**5-aminoimidazole-4-carboxamide ribonucleotide formyltransferase (ATIC) in Canis lupus**

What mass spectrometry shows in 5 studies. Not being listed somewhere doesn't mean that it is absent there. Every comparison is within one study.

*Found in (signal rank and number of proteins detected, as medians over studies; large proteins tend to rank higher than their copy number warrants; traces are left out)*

• endothelial colony-forming cells; rank 640 of 7200 (1 study)
• MDCK cells (Canis lupus familiaris with Influenza A virus); rank 280 of 1300 (1 study)
• SI-6 cells (Canis lupus familiaris with Influenza A virus); rank 310 of 1300 (1 study)
• mammary tumor; rank 440 of 2000 (1 study)

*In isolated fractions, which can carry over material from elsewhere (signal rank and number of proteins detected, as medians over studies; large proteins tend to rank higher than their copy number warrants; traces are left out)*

• dog uterine stromal cells, extracellular vesicles; rank 360 of 2200 (1 study)
• duodenum, mucus; rank 700 of 3300 (1 study)
• jejunum, mucus; rank 720 of 3500 (1 study)
• ileum, mucus; rank 820 of 3100 (1 study)